**Glycine max GLYMA_17G124500 (Tr-type G domain-containing protein)**

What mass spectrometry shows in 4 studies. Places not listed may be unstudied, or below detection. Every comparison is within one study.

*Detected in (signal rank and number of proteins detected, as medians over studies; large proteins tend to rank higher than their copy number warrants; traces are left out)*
miso (microbial community with Glycine max)	rank 560 of 1200 (1 study)
alternative protein food	rank 2500 of 4300 (1 study)
leaf	rank 4300 of 7200 (1 study)

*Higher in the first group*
leaves of soybean plants (Glycine max); Tetranychus urticae infestation (21 days) vs not infested: quantified only in infested 21 days (n=3)